== glyoxalase domain protein (HVO_2662) in Haloferax volcanii ==

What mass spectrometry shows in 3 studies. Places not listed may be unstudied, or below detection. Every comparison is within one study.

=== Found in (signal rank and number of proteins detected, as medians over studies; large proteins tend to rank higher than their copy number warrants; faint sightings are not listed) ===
cultured cells	#760 of 2100 (2 studies, 670 to 840)

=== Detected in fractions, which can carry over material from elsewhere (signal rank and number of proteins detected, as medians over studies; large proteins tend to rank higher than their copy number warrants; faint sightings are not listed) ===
cultured cells, soluble fraction	#310 of 2200 (1 study)
cultured cells, membranes	#620 of 2200 (1 study)